Title: CELE_F13E6.5 (Phosphatidic acid phosphatase type 2/haloperoxidase domain-containing protein), Caenorhabditis elegans [Q19403]

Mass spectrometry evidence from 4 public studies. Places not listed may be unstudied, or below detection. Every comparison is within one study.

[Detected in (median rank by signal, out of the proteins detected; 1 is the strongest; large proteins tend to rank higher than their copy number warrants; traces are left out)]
whole body | #3000 of 4900 (2 studies, 2500 to 3600)

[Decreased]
UV-B (60 mJ/cm2, 6 h) vs mock treatment — whole L1 larvae of Caenorhabditis elegans (wild type N2) — 4.8× (n=5)
ncl-1 RNAi vs control RNAi at adult day 2 — whole adult Caenorhabditis elegans worms fed E. coli HT115 — 1.6× (n=5)